**Stool metabolites of human toddlers at 30 versus 14 months of age (GC-TOF MS)**

Stool collected at home from birth-cohort children at 14 and 30 months of age was analysed by untargeted GC-TOF mass spectrometry. By these ages the diet resembles that of the family, and the gut microbiota continues to mature towards an adult-like state. Each group pools children of either delivery mode and feeding status.

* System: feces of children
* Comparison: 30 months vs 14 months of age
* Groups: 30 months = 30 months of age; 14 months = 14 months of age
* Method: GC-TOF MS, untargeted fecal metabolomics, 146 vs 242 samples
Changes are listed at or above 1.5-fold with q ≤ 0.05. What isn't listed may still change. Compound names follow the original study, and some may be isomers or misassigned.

Of 55 compounds tested, 2 were higher and 5 lower in “30 months” than in “14 months”.

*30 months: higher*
compound,fold,consistent_replicates,q
Pentadecanoic acid,1.8x,117/146,0.02
Palmitoleic acid,1.8x,113/146,0.02

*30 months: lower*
molecule,fold,consistent_replicates,q
"3,4-Dihydroxyphenylacetic acid",3.3x,109/146,0.02
Pinitol,3x,122/146,0.007
Ribonic acid,2.6x,119/146,0.03
4-Hydroxyphenylacetic acid,2x,111/146,0.04
Inositol,1.6x,108/146,0.02

Fewer compounds pass the test here than between earlier ages. Pentadecanoic acid is an odd-chain fatty acid that comes from dairy fat and gut bacteria, and it rises along with palmitoleic acid. Pinitol and the catechol acid 3,4-dihydroxyphenylacetic acid, which peaked around the start of solid feeding, continue to fall, and these differences are small relative to the variation between children.